## lgals3.L Galectin, Xenopus laevis

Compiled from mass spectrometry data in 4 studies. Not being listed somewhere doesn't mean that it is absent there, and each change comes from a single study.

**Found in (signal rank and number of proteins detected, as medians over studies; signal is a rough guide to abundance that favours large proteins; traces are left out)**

animal cap blastomeres: #290 of 740 (1 study)
D11 blastomere: #280 of 430 (1 study)

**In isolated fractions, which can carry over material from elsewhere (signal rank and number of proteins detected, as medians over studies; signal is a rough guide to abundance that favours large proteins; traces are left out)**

egg extract, sucrose gradient fraction: #89 of 2000 (1 study)
D11 blastomere, aspirated subcellular portion: #120 of 1200 (1 study)

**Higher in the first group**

dexamethasone (48 h) vs not induced [Xenopus laevis A6-MCI kidney epithelial cells (inducible Multicilin)]: 2.3x (n=3)
dexamethasone (72 h) vs not induced [Xenopus laevis A6-MCI kidney epithelial cells (inducible Multicilin)]: 2.6x (n=3)